**Rhodotorula toruloides Mitochondrial protein (RHTO_02721) [M7X4F8]**

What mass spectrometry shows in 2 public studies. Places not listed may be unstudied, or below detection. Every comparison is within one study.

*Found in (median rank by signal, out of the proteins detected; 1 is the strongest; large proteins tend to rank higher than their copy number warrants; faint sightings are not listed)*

- cultured cells [no. 1500 of 3000 (2 studies, 1400 to 1600)]

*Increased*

- Rhodotorula toruloides cells grown on xylose in batch bioreactors | 120 h stationary phase vs 48 h exponential phase | 1.6-fold (n=3)
- Rhodotorula toruloides cells grown on xylose in batch bioreactors | 168 h late stationary phase vs 48 h exponential phase | 1.6-fold (n=3)